PGM2L1, Phosphoglucomutase 2 like 1, Gallus gallus [F1NAA5]

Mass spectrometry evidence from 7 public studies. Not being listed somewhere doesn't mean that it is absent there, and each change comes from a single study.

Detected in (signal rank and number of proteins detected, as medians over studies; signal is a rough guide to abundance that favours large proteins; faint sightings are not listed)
brain — no. 500 of 6300 (1 study)
breast muscle — no. 350 of 1300 (1 study)
midbrain — no. 1100 of 5800 (1 study)
bursa of Fabricius (Gallus gallus with Reticuloendotheliosis virus) — no. 2600 of 5600 (1 study)
DT40 cells — no. 2700 of 5100 (2 studies, 2000 to 3300)
liver — no. 3700 of 5300 (1 study)